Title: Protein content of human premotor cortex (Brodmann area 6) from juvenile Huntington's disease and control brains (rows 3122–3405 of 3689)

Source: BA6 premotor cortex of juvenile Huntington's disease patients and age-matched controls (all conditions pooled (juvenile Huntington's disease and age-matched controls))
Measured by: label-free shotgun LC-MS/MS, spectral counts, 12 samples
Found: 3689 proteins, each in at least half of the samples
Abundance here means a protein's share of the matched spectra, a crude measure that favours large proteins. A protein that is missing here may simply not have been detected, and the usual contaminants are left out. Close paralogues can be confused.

CNNM1 (Metal transporter CNNM1) [Q9NRU3]  25 ppm, seen in 10 of 12
SRRM1 (Serine/arginine repetitive matrix protein 1) [Q8IYB3]  25 ppm, seen in 10 of 12
ATG9A (Autophagy-related protein 9A) [Q7Z3C6]  25 ppm, seen in 10 of 12
SULT1A1 (Sulfotransferase 1A1) [P50225]  25 ppm, seen in 8 of 12
DEK (Protein DEK) [P35659]  25 ppm, seen in 9 of 12
MLYCD (Malonyl-CoA decarboxylase, mitochondrial) [O95822]  25 ppm, seen in 10 of 12
HDDC3 (Guanosine-3',5'-bis(diphosphate) 3'-pyrophosphohydrolase MESH1) [Q8N4P3]  25 ppm, seen in 11 of 12
ARSB (Arylsulfatase B) [P15848]  25 ppm, seen in 8 of 12
ACP2 (Lysosomal acid phosphatase) [P11117]  25 ppm, seen in 9 of 12
SHROOM2 (Protein Shroom2) [Q13796]  25 ppm, seen in 11 of 12
PPP1R3F (Protein phosphatase 1 regulatory subunit 3F) [Q6ZSY5]  24 ppm, seen in 11 of 12
COPG2 (Coatomer subunit gamma-2) [Q9UBF2]  24 ppm, seen in 9 of 12
PXK (PX domain-containing protein kinase-like protein) [Q7Z7A4]  24 ppm, seen in 9 of 12
ARC (Activity-regulated cytoskeleton-associated protein) [Q7LC44]  24 ppm, seen in 10 of 12
ELOVL1 (Very long chain fatty acid elongase 1) [Q9BW60]  24 ppm, seen in 8 of 12
PTEN (Phosphatidylinositol 3,4,5-trisphosphate 3-phosphatase and dual-specificity protein phosphatase PTEN) [P60484]  24 ppm, seen in 8 of 12
LAMP5 (Lysosome-associated membrane glycoprotein 5) [Q9UJQ1]  24 ppm, seen in 9 of 12
CHMP7 (Charged multivesicular body protein 7) [Q8WUX9]  24 ppm, seen in 8 of 12
ACSF3 (Malonate--CoA ligase ACSF3, mitochondrial) [Q4G176]  24 ppm, seen in 10 of 12
RABIF (Guanine nucleotide exchange factor MSS4) [P47224]  24 ppm, seen in 10 of 12
DOCK5 (Dedicator of cytokinesis protein 5) [Q9H7D0]  24 ppm, seen in 9 of 12
YES1 (Tyrosine-protein kinase Yes) [P07947]  24 ppm, seen in 9 of 12
MRPL1 (Large ribosomal subunit protein uL1m) [Q9BYD6]  24 ppm, seen in 11 of 12
SRRM2 (Serine/arginine repetitive matrix protein 2) [Q9UQ35]  24 ppm, seen in 8 of 12
TSTD1 (Thiosulfate:glutathione sulfurtransferase) [Q8NFU3]  24 ppm, seen in 10 of 12
MRPS34 (Small ribosomal subunit protein mS34) [P82930]  24 ppm, seen in 7 of 12
LONRF2 (LON peptidase N-terminal domain and RING finger protein 2) [Q1L5Z9]  24 ppm, seen in 9 of 12
IFIT5 (Interferon-induced protein with tetratricopeptide repeats 5) [Q13325]  24 ppm, seen in 9 of 12
NPTX2 (Neuronal pentraxin-2) [P47972]  23 ppm, seen in 9 of 12
CARMIL1 (F-actin-uncapping protein LRRC16A) [Q5VZK9]  23 ppm, seen in 10 of 12
NLRX1 (NLR family member X1) [Q86UT6]  23 ppm, seen in 9 of 12
AKT1S1 (Proline-rich AKT1 substrate 1) [Q96B36]  23 ppm, seen in 9 of 12
CACNA1B (Voltage-dependent N-type calcium channel subunit alpha) [E9PDR3]  23 ppm, seen in 10 of 12
NUMB (Protein numb homolog) [P49757]  23 ppm
UBFD1 (Ubiquitin domain-containing protein UBFD1) [O14562]  23 ppm, seen in 9 of 12
SELENOW (Selenoprotein W) [P63302]  23 ppm, seen in 10 of 12
CLUH (Clustered mitochondria protein homolog) [O75153]  23 ppm, seen in 10 of 12
RPTOR (Regulatory-associated protein of mTOR) [Q8N122]  23 ppm, seen in 9 of 12
TRMT10C (tRNA methyltransferase 10 homolog C) [Q7L0Y3]  23 ppm, seen in 8 of 12
MTM1 (Myotubularin) [Q13496]  23 ppm, seen in 9 of 12
GGPS1 (Geranylgeranyl pyrophosphate synthase) [O95749]  23 ppm, seen in 9 of 12
TWF1 (Twinfilin-1) [Q12792]  23 ppm, seen in 9 of 12
LSM3 (U6 snRNA-associated Sm-like protein LSm3) [P62310]  23 ppm, seen in 9 of 12
ABCB7 (Iron-sulfur clusters transporter ABCB7, mitochondrial) [O75027]  23 ppm, seen in 10 of 12
MRPL19 (Large ribosomal subunit protein bL19m) [P49406]  23 ppm, seen in 9 of 12
ANP32E (Acidic leucine-rich nuclear phosphoprotein 32 family member E) [Q9BTT0]  23 ppm, seen in 9 of 12
NACAD (NAC-alpha domain-containing protein 1) [O15069]  23 ppm, seen in 10 of 12
TRIM9 (E3 ubiquitin-protein ligase TRIM9) [Q9C026]  23 ppm
TERF2IP (Telomeric repeat-binding factor 2-interacting protein 1) [Q9NYB0]  23 ppm, seen in 9 of 12
BAG2 (BAG family molecular chaperone regulator 2) [O95816]  23 ppm, seen in 9 of 12
U2AF1 (Splicing factor U2AF 35 kDa subunit) [Q01081]  23 ppm, seen in 10 of 12
SLC25A18 (Mitochondrial glutamate carrier 2) [Q9H1K4]  23 ppm, seen in 9 of 12
GALE (UDP-glucose 4-epimerase) [Q14376]  23 ppm, seen in 10 of 12
CCDC90B (Coiled-coil domain-containing protein 90B, mitochondrial) [Q9GZT6]  23 ppm, seen in 10 of 12
SNRPC (U1 small nuclear ribonucleoprotein C) [P09234]  23 ppm, seen in 11 of 12
TMEM132B (Transmembrane protein 132B) [Q14DG7]  23 ppm, seen in 11 of 12
TMEM160 (Transmembrane protein 160) [Q9NX00]  23 ppm, seen in 11 of 12
KPNA1 (Importin subunit alpha-5) [P52294]  23 ppm, seen in 10 of 12
TRAPPC1 (Trafficking protein particle complex subunit 1) [Q9Y5R8]  23 ppm, seen in 10 of 12
SART3 (Spliceosome associated factor 3, U4/U6 recycling protein) [Q15020]  23 ppm, seen in 9 of 12
GGT5 (Glutathione hydrolase 5 proenzyme) [P36269]  23 ppm, seen in 8 of 12
PPM1G (Protein phosphatase 1G) [O15355]  23 ppm, seen in 9 of 12
COQ3 (Ubiquinone biosynthesis O-methyltransferase, mitochondrial) [Q9NZJ6]  22 ppm, seen in 9 of 12
PALLD (Palladin) [Q8WX93]  22 ppm, seen in 10 of 12
RHOT2 (Mitochondrial Rho GTPase 2) [Q8IXI1]  22 ppm, seen in 9 of 12
DIAPH1 (Protein diaphanous homolog 1) [O60610]  22 ppm, seen in 8 of 12
SEMA7A (Semaphorin-7A) [O75326]  22 ppm, seen in 9 of 12
ARL1 (ADP-ribosylation factor-like protein 1) [P40616]  22 ppm, seen in 10 of 12
COMMD9 (COMM domain-containing protein 9) [Q9P000]  22 ppm, seen in 8 of 12
NIPSNAP3B (Protein NipSnap homolog 3B) [Q9BS92]  22 ppm, seen in 9 of 12
ANKRD44 (Serine/threonine-protein phosphatase 6 regulatory ankyrin repeat subunit B) [Q8N8A2]  22 ppm, seen in 10 of 12
ERAP1 (Endoplasmic reticulum aminopeptidase 1) [Q9NZ08]  22 ppm, seen in 10 of 12
SHISA4 (Protein shisa-4) [Q96DD7]  22 ppm, seen in 9 of 12
IRS2 (Insulin receptor substrate 2) [Q9Y4H2]  22 ppm, seen in 9 of 12
PRR7 (Proline-rich protein 7) [Q8TB68]  22 ppm, seen in 9 of 12
CSRP2 (Cysteine and glycine-rich protein 2) [Q16527]  22 ppm, seen in 7 of 12
NMT2 (Glycylpeptide N-tetradecanoyltransferase) [Q5VUC6]  22 ppm, seen in 7 of 12
ITCH (E3 ubiquitin-protein ligase Itchy homolog) [Q96J02]  22 ppm, seen in 10 of 12
OTUD6B (Deubiquitinase OTUD6B) [Q8N6M0]  22 ppm, seen in 8 of 12
PCBD2 (Pterin-4-alpha-carbinolamine dehydratase 2) [Q9H0N5]  22 ppm, seen in 7 of 12
A1BG (Alpha-1B-glycoprotein) [P04217]  22 ppm, seen in 7 of 12
TUBB8 (Tubulin beta-8 chain) [Q3ZCM7]  22 ppm, seen in 9 of 12
IQSEC1 (IQ motif and SEC7 domain-containing protein 1) [Q6DN90]  21 ppm, seen in 11 of 12
RAB33B (Ras-related protein Rab-33B) [Q9H082]  21 ppm, seen in 9 of 12
RWDD1 (RWD domain-containing protein 1) [Q9H446]  21 ppm, seen in 11 of 12
ISCA1 (Iron-sulfur cluster assembly 1 homolog, mitochondrial) [Q9BUE6]  21 ppm, seen in 7 of 12
BLTP3B (Bridge-like lipid transfer protein family member 3B) [A0JNW5]  21 ppm, seen in 9 of 12
ABHD14B (Putative protein-lysine deacylase ABHD14B) [Q96IU4]  21 ppm, seen in 7 of 12
PPFIA2 (Liprin-alpha-2) [O75334]  21 ppm, seen in 9 of 12
BAALC (Brain and acute leukemia cytoplasmic protein) [Q8WXS3]  21 ppm, seen in 11 of 12
SEC63 (Translocation protein SEC63 homolog) [Q9UGP8]  21 ppm, seen in 9 of 12
SLC25A20 (Mitochondrial carnitine/acylcarnitine carrier protein) [O43772]  21 ppm, seen in 10 of 12
EIF1AY/EIF1AX (Eukaryotic translation initiation factor 1A, Y-chromosomal) [O14602]  21 ppm, seen in 9 of 12
HSD17B11 (Estradiol 17-beta-dehydrogenase 11) [Q8NBQ5]  21 ppm, seen in 9 of 12
MT-CYB (Cytochrome b) [P00156]  21 ppm
RNASE1 (Ribonuclease pancreatic) [P07998]  21 ppm, seen in 9 of 12
RAB33A (Ras-related protein Rab-33A) [Q14088]  21 ppm, seen in 10 of 12
AKAP10 (A-kinase anchor protein 10, mitochondrial) [O43572]  21 ppm, seen in 9 of 12
ABLIM3 (Actin-binding LIM protein 3) [O94929]  21 ppm, seen in 9 of 12
ITM2C (Integral membrane protein 2C) [Q9NQX7]  21 ppm, seen in 9 of 12
COMMD3 (COMM domain-containing protein 3) [Q9UBI1]  21 ppm, seen in 11 of 12
NES (Nestin) [P48681]  21 ppm, seen in 8 of 12
SLC13A5 (Na(+)/citrate cotransporter) [Q86YT5]  21 ppm, seen in 9 of 12
UFSP2 (Ufm1-specific protease 2) [Q9NUQ7]  21 ppm, seen in 9 of 12
SYTL2 (Synaptotagmin-like protein 2) [A0A0U1RR07]  21 ppm, seen in 9 of 12
TRAPPC8 (Trafficking protein particle complex subunit 8) [Q9Y2L5]  21 ppm, seen in 9 of 12
SMPD3 (Sphingomyelin phosphodiesterase 3) [Q9NY59]  21 ppm, seen in 11 of 12
CDH11 (Cadherin-11) [P55287]  21 ppm, seen in 8 of 12
CACNG2 (Voltage-dependent calcium channel gamma-2 subunit) [Q9Y698]  21 ppm, seen in 10 of 12
MTMR10 (Myotubularin-related protein 10) [Q9NXD2]  21 ppm, seen in 8 of 12
THYN1 (Thymocyte nuclear protein 1) [Q9P016]  21 ppm, seen in 7 of 12
SAP18 (Histone deacetylase complex subunit SAP18) [O00422]  21 ppm, seen in 10 of 12
VPS37B (Vacuolar protein sorting-associated protein 37B) [Q9H9H4]  21 ppm, seen in 10 of 12
VTN (Vitronectin) [P04004]  21 ppm, seen in 10 of 12
APOC1 (Apolipoprotein C-I) [P02654]  21 ppm, seen in 8 of 12
ABHD17B (Alpha/beta hydrolase domain-containing protein 17B) [Q5VST6]  21 ppm, seen in 9 of 12
PDE6D (Retinal rod rhodopsin-sensitive cGMP 3',5'-cyclic phosphodiesterase subunit delta) [O43924]  21 ppm, seen in 9 of 12
BRINP1 (BMP/retinoic acid-inducible neural-specific protein 1) [O60477]  21 ppm, seen in 9 of 12
RAB11FIP2 (Rab11 family-interacting protein 2) [Q7L804]  21 ppm, seen in 8 of 12
DHX30 (ATP-dependent RNA helicase DHX30) [Q7L2E3]  21 ppm, seen in 7 of 12
MUL1 (Mitochondrial ubiquitin ligase activator of NFKB 1) [Q969V5]  21 ppm, seen in 9 of 12
HECTD3 (E3 ubiquitin-protein ligase HECTD3) [Q5T447]  21 ppm, seen in 9 of 12
CCM2 (Cerebral cavernous malformations 2 protein) [Q9BSQ5]  21 ppm, seen in 9 of 12
IFITM3 (Interferon-induced transmembrane protein 3) [Q01628]  21 ppm, seen in 6 of 12
MRPS18B (Small ribosomal subunit protein mS40) [Q9Y676]  20 ppm, seen in 9 of 12
HDGFL2 (Hepatoma-derived growth factor-related protein 2) [Q7Z4V5]  20 ppm, seen in 8 of 12
COMTD1 (Catechol O-methyltransferase domain-containing protein 1) [Q86VU5]  20 ppm, seen in 9 of 12
UBE4A (Ubiquitin conjugation factor E4 A) [Q14139]  20 ppm, seen in 9 of 12
PPP4R4 (Serine/threonine-protein phosphatase 4 regulatory subunit 4) [Q6NUP7]  20 ppm, seen in 8 of 12
HMGN1 (Non-histone chromosomal protein HMG-14) [P05114]  20 ppm, seen in 7 of 12
GPSM1 (G-protein-signaling modulator 1) [A0A0A0MSK4]  19 ppm, seen in 8 of 12
GIT2 (ARF GTPase-activating protein GIT2) [Q14161]  19 ppm, seen in 8 of 12
CHMP2B (Charged multivesicular body protein 2b) [Q9UQN3]  19 ppm, seen in 11 of 12
TIAL1 (Nucleolysin TIAR) [Q01085]  19 ppm, seen in 11 of 12
CRELD1 (Protein disulfide isomerase CRELD1) [Q96HD1]  19 ppm, seen in 9 of 12
ANKRD34A (Ankyrin repeat domain-containing protein 34A) [Q69YU3]  19 ppm, seen in 7 of 12
AP3B1 (AP-3 complex subunit beta-1) [O00203]  19 ppm, seen in 10 of 12
MRPL15 (Large ribosomal subunit protein uL15m) [Q9P015]  19 ppm, seen in 9 of 12
TM7SF2 (Delta(14)-sterol reductase TM7SF2) [O76062]  19 ppm, seen in 8 of 12
GFPT1 (Glutamine--fructose-6-phosphate aminotransferase [isomerizing] 1) [Q06210]  19 ppm, seen in 8 of 12
SQOR (Sulfide:quinone oxidoreductase, mitochondrial) [Q9Y6N5]  19 ppm, seen in 8 of 12
ITSN2 (Intersectin-2) [Q9NZM3]  19 ppm, seen in 9 of 12
GGA1 (ADP-ribosylation factor-binding protein GGA1) [Q9UJY5]  19 ppm, seen in 8 of 12
SCIN (Scinderin) [Q9Y6U3]  19 ppm, seen in 8 of 12
ASL (Argininosuccinate lyase) [P04424]  19 ppm, seen in 10 of 12
REPS1 (RalBP1-associated Eps domain-containing protein 1) [Q96D71]  19 ppm, seen in 8 of 12
VPS41 (Vacuolar protein sorting-associated protein 41 homolog) [P49754]  19 ppm, seen in 8 of 12
TUSC2 (Tumor suppressor candidate 2) [O75896]  19 ppm, seen in 9 of 12
C4A (Complement C4-A) [A0A140TA32]  19 ppm, seen in 8 of 12
PIR (Pirin) [O00625]  19 ppm, seen in 9 of 12
SAE1 (SUMO-activating enzyme subunit 1) [Q9UBE0]  19 ppm, seen in 10 of 12
FBXO3 (F-box only protein 3) [Q9UK99]  19 ppm, seen in 11 of 12
STAU2 (Double-stranded RNA-binding protein Staufen homolog 2) [Q9NUL3]  19 ppm, seen in 9 of 12
CERS1 (Ceramide synthase 1) [P27544]  19 ppm, seen in 9 of 12
TRAPPC5 (Trafficking protein particle complex subunit 5) [Q8IUR0]  19 ppm, seen in 8 of 12
SLC4A8 (Electroneutral sodium bicarbonate exchanger 1) [Q2Y0W8]  19 ppm, seen in 9 of 12
LMF1 (Lipase maturation factor 1) [Q96S06]  19 ppm, seen in 8 of 12
TM9SF3 (Transmembrane 9 superfamily member 3) [Q9HD45]  19 ppm, seen in 8 of 12
WDFY3 (WD repeat and FYVE domain-containing protein 3) [Q8IZQ1]  19 ppm, seen in 10 of 12
SLC6A9 (Sodium- and chloride-dependent glycine transporter 1) [P48067]  19 ppm, seen in 8 of 12
LTN1 (E3 ubiquitin-protein ligase listerin) [O94822]  19 ppm, seen in 8 of 12
MYG1 (MYG1 exonuclease) [Q9HB07]  19 ppm, seen in 9 of 12
SLC39A6 (Zinc transporter ZIP6) [Q13433]  19 ppm, seen in 7 of 12
MARK4 (MAP/microtubule affinity-regulating kinase 4) [Q96L34]  19 ppm, seen in 9 of 12
COMMD4 (COMM domain-containing protein 4) [Q9H0A8]  19 ppm, seen in 10 of 12
MVB12B (Multivesicular body subunit 12B) [Q9H7P6]  19 ppm, seen in 10 of 12
AOC3 (Amine oxidase [copper-containing] 3) [Q16853]  19 ppm, seen in 7 of 12
MRPL50 (Large ribosomal subunit protein mL50) [Q8N5N7]  19 ppm, seen in 11 of 12
CLDND1 (Claudin domain-containing protein 1) [A0A0R4J2F2]  19 ppm, seen in 9 of 12
DAGLA (Diacylglycerol lipase-alpha) [Q9Y4D2]  19 ppm, seen in 8 of 12
NOVA2 (RNA-binding protein Nova-2) [Q9UNW9]  19 ppm, seen in 9 of 12
ARIH1 (E3 ubiquitin-protein ligase ARIH1) [Q9Y4X5]  19 ppm, seen in 7 of 12
SUPT16H (FACT complex subunit SPT16) [Q9Y5B9]  19 ppm, seen in 9 of 12
STX5 (Syntaxin-5) [Q13190]  19 ppm, seen in 9 of 12
MARCHF5 (E3 ubiquitin-protein ligase MARCHF5) [Q9NX47]  19 ppm, seen in 9 of 12
HIGD2A (HIG1 domain family member 2A, mitochondrial) [Q9BW72]  19 ppm, seen in 9 of 12
PAM (Peptidyl-glycine alpha-amidating monooxygenase) [P19021]  19 ppm, seen in 6 of 12
RER1 (Protein RER1) [O15258]  19 ppm, seen in 8 of 12
LRRC8C (Volume-regulated anion channel subunit LRRC8C) [Q8TDW0]  19 ppm, seen in 9 of 12
STRN4 (Striatin-4) [Q9NRL3]  19 ppm, seen in 7 of 12
RBM39 (RNA-binding protein 39) [Q14498]  19 ppm, seen in 7 of 12
GRSF1 (G-rich sequence factor 1) [Q12849]  19 ppm, seen in 9 of 12
CLEC3B (Tetranectin) [E9PHK0]  19 ppm, seen in 10 of 12
B4GAT1 (Beta-1,4-glucuronyltransferase 1) [O43505]  19 ppm, seen in 9 of 12
BCL2L2 (Bcl-2-like protein 2) [Q92843]  19 ppm, seen in 9 of 12
SLC6A7 (Sodium-dependent proline transporter) [Q99884]  19 ppm, seen in 8 of 12
STRIP1 (Striatin-interacting protein 1) [Q5VSL9]  19 ppm, seen in 8 of 12
CTPS2 (CTP synthase 2) [Q9NRF8]  18 ppm, seen in 7 of 12
SLC25A52 (Mitochondrial nicotinamide adenine dinucleotide transporter SLC25A52) [Q3SY17]  18 ppm, seen in 7 of 12
CSDE1 (Cold shock domain-containing protein E1) [O75534]  17 ppm, seen in 11 of 12
GID8 (Glucose-induced degradation protein 8 homolog) [Q9NWU2]  17 ppm, seen in 8 of 12
LETMD1 (LETM1 domain-containing protein 1) [Q6P1Q0]  17 ppm, seen in 7 of 12
USP24 (Ubiquitin carboxyl-terminal hydrolase 24) [Q9UPU5]  17 ppm, seen in 9 of 12
DAZAP1 (DAZ-associated protein 1) [Q96EP5]  17 ppm, seen in 11 of 12
SHFL (Shiftless antiviral inhibitor of ribosomal frameshifting protein) [Q9NUL5]  17 ppm, seen in 9 of 12
CLPP (ATP-dependent Clp protease proteolytic subunit, mitochondrial) [Q16740]  17 ppm, seen in 10 of 12
SUPV3L1 (ATP-dependent RNA helicase SUPV3L1, mitochondrial) [Q8IYB8]  17 ppm, seen in 8 of 12
FNTB (Protein farnesyltransferase subunit beta) [P49356]  17 ppm, seen in 7 of 12
NDUFAF6 (NADH dehydrogenase (ubiquinone) complex I, assembly factor 6) [Q330K2]  17 ppm, seen in 8 of 12
VIPAS39 (Spermatogenesis-defective protein 39 homolog) [Q9H9C1]  17 ppm, seen in 7 of 12
NTRK3 (NT-3 growth factor receptor) [Q16288]  17 ppm, seen in 9 of 12
ARFIP1 (Arfaptin-1) [P53367]  17 ppm, seen in 10 of 12
HNRNPLL (Heterogeneous nuclear ribonucleoprotein L-like) [Q8WVV9]  17 ppm, seen in 10 of 12
SCO2 (Protein SCO2 homolog, mitochondrial) [O43819]  17 ppm, seen in 11 of 12
PPP2R2C (Serine/threonine-protein phosphatase 2A 55 kDa regulatory subunit B gamma isoform) [Q9Y2T4]  17 ppm, seen in 8 of 12
WDR91 (WD repeat-containing protein 91) [A4D1P6]  17 ppm, seen in 8 of 12
PCDHGC5 (Protocadherin gamma-C5) [Q9Y5F6]  17 ppm, seen in 9 of 12
ISCA2 (Iron-sulfur cluster assembly 2 homolog, mitochondrial) [Q86U28]  17 ppm, seen in 9 of 12
NELL2 (Protein kinase C-binding protein NELL2) [Q99435]  17 ppm, seen in 9 of 12
RBBP7 (Histone-binding protein RBBP7) [Q16576]  17 ppm, seen in 9 of 12
TAPT1 (Transmembrane anterior posterior transformation protein 1 homolog) [Q6NXT6]  17 ppm, seen in 11 of 12
LSS (Lanosterol synthase) [P48449]  17 ppm, seen in 7 of 12
TRAPPC12 (Trafficking protein particle complex subunit 12) [Q8WVT3]  17 ppm, seen in 8 of 12
LZTS3 (Leucine zipper putative tumor suppressor 3) [O60299]  17 ppm, seen in 8 of 12
GDE1 (Glycerophosphodiester phosphodiesterase 1) [Q9NZC3]  17 ppm, seen in 9 of 12
KLC4 (Kinesin light chain 4) [Q9NSK0]  17 ppm, seen in 9 of 12
CDH20 (Cadherin-20) [Q9HBT6]  17 ppm, seen in 7 of 12
PYGL (Glycogen phosphorylase, liver form) [P06737]  17 ppm, seen in 7 of 12
DNAJC7 (DnaJ homolog subfamily C member 7) [Q99615]  17 ppm, seen in 9 of 12
DRG1 (Developmentally-regulated GTP-binding protein 1) [Q9Y295]  17 ppm, seen in 10 of 12
NDUFAF3 (NADH dehydrogenase [ubiquinone] 1 alpha subcomplex assembly factor 3) [Q9BU61]  17 ppm, seen in 9 of 12
CSK (Tyrosine-protein kinase CSK) [P41240]  17 ppm, seen in 9 of 12
RAB11FIP5 (Rab11 family-interacting protein 5) [A0A1B0GTL5]  17 ppm, seen in 9 of 12
NWD2 (NACHT and WD repeat domain-containing protein 2) [Q9ULI1]  17 ppm, seen in 7 of 12
PLCB4 (1-phosphatidylinositol 4,5-bisphosphate phosphodiesterase beta-4) [Q15147]  17 ppm, seen in 10 of 12
SIPA1L1 (Signal-induced proliferation-associated 1-like protein 1) [O43166]  17 ppm, seen in 10 of 12
PCDH17 (Protocadherin-17) [O14917]  17 ppm, seen in 9 of 12
MRPL4 (Large ribosomal subunit protein uL4m) [Q9BYD3]  17 ppm, seen in 7 of 12
MIX23 (Protein MIX23) [Q4VC31]  17 ppm, seen in 8 of 12
FHIP2A (FHF complex subunit HOOK interacting protein 2A) [Q5W0V3]  17 ppm, seen in 9 of 12
CLYBL (Citramalyl-CoA lyase, mitochondrial) [Q8N0X4]  17 ppm, seen in 8 of 12
PIANP (PILR alpha-associated neural protein) [Q8IYJ0]  17 ppm, seen in 9 of 12
TNS3 (Tensin-3) [Q68CZ2]  17 ppm, seen in 9 of 12
PTPRG (Receptor-type tyrosine-protein phosphatase gamma) [P23470]  17 ppm, seen in 8 of 12
CPQ (Carboxypeptidase Q) [Q9Y646]  17 ppm, seen in 8 of 12
DAP3 (Small ribosomal subunit protein mS29) [P51398]  17 ppm, seen in 8 of 12
TBC1D23 (TBC1 domain family member 23) [Q9NUY8]  17 ppm, seen in 10 of 12
GFRA2 (GDNF family receptor alpha-2) [O00451]  17 ppm, seen in 7 of 12
IDE (Insulin-degrading enzyme) [P14735]  17 ppm, seen in 9 of 12
TBC1D13 (TBC1 domain family member 13) [Q9NVG8]  17 ppm, seen in 8 of 12
PPP6R1 (Serine/threonine-protein phosphatase 6 regulatory subunit 1) [Q9UPN7]  17 ppm, seen in 8 of 12
TP53I3 (Quinone oxidoreductase PIG3) [Q53FA7]  17 ppm, seen in 9 of 12
SLC25A27 (Mitochondrial uncoupling protein 4) [O95847]  17 ppm, seen in 8 of 12
CTBP2 (C-terminal-binding protein 2) [P56545]  17 ppm, seen in 9 of 12
EPHB6 (Ephrin type-B receptor 6) [O15197]  17 ppm, seen in 9 of 12
EDC3 (Enhancer of mRNA-decapping protein 3) [Q96F86]  17 ppm, seen in 9 of 12
L3HYPDH (Trans-3-hydroxy-L-proline dehydratase) [Q96EM0]  17 ppm, seen in 7 of 12
MPDZ (Multiple PDZ domain protein) [O75970]  17 ppm, seen in 8 of 12
CHMP3 (Charged multivesicular body protein 3) [Q9Y3E7]  17 ppm, seen in 8 of 12
NTNG2 (Netrin-G2) [Q96CW9]  17 ppm, seen in 9 of 12
ARHGEF9 (Rho guanine nucleotide exchange factor 9) [O43307]  17 ppm, seen in 8 of 12
APOC3 (Apolipoprotein C-III) [P02656]  17 ppm, seen in 8 of 12
RAB9A (Ras-related protein Rab-9A) [P51151]  17 ppm, seen in 9 of 12
SVOP (Synaptic vesicle 2-related protein) [Q8N4V2]  17 ppm, seen in 8 of 12
VAMP4 (Vesicle-associated membrane protein 4) [O75379]  17 ppm, seen in 8 of 12
WASHC4 (WASH complex subunit 4) [Q2M389]  16 ppm, seen in 7 of 12
FLAD1 (FAD synthase) [Q8NFF5]  15 ppm, seen in 10 of 12
MMP24OS (Protein MMP24OS) [A0A0U1RRL7]  15 ppm, seen in 8 of 12
AGPAT5 (1-acyl-sn-glycerol-3-phosphate acyltransferase epsilon) [Q9NUQ2]  15 ppm, seen in 10 of 12
CAD (Multifunctional protein CAD) [P27708]  15 ppm, seen in 9 of 12
LAMTOR2 (Ragulator complex protein LAMTOR2) [Q9Y2Q5]  15 ppm, seen in 9 of 12
Mgu (Uroporphyrinogen-III synthase) [P10746]  15 ppm, seen in 7 of 12
RMND5A (E3 ubiquitin-protein transferase RMND5A) [Q9H871]  15 ppm, seen in 7 of 12
SCN1A (Sodium channel protein type 1 subunit alpha) [P35498]  15 ppm, seen in 6 of 12
DDX42 (ATP-dependent RNA helicase DDX42) [Q86XP3]  15 ppm, seen in 10 of 12
KAZN (Kazrin) [Q674X7]  15 ppm, seen in 8 of 12
PALS1 (Protein PALS1) [Q8N3R9]  15 ppm, seen in 9 of 12
PTPN9 (Tyrosine-protein phosphatase non-receptor type 9) [P43378]  15 ppm, seen in 8 of 12
TNKS1BP1 (182 kDa tankyrase-1-binding protein) [Q9C0C2]  15 ppm, seen in 9 of 12
PLXNC1 (Plexin-C1) [O60486]  15 ppm, seen in 7 of 12
SYT5 (Synaptotagmin-5) [O00445]  15 ppm, seen in 6 of 12
MMGT1 (ER membrane protein complex subunit 5) [Q8N4V1]  15 ppm, seen in 9 of 12
PPP3CC (Serine/threonine-protein phosphatase 2B catalytic subunit gamma isoform) [P48454]  15 ppm, seen in 7 of 12
INPP4B (Inositol polyphosphate 4-phosphatase type II) [O15327]  15 ppm, seen in 9 of 12
TTBK1 (Tau-tubulin kinase 1) [Q5TCY1]  15 ppm, seen in 8 of 12
LSM12 (Protein LSM12) [Q3MHD2]  15 ppm, seen in 11 of 12
ASPHD1 (Aspartate beta-hydroxylase domain-containing protein 1) [Q5U4P2]  15 ppm, seen in 9 of 12
TTC9C (Tetratricopeptide repeat protein 9C) [Q8N5M4]  15 ppm, seen in 9 of 12
CCDC93 (Coiled-coil domain-containing protein 93) [Q567U6]  15 ppm, seen in 8 of 12
KCNB1 (Potassium voltage-gated channel subfamily B member 1) [Q14721]  15 ppm, seen in 7 of 12
RBFOX1 (RNA binding protein fox-1 homolog 1) [Q9NWB1]  15 ppm, seen in 9 of 12
ADCY9 (Adenylate cyclase type 9) [O60503]  15 ppm, seen in 7 of 12
ADHFE1 (Hydroxyacid-oxoacid transhydrogenase, mitochondrial) [Q8IWW8]  15 ppm, seen in 6 of 12
NPEPL1 (Probable aminopeptidase NPEPL1) [Q8NDH3]  15 ppm, seen in 8 of 12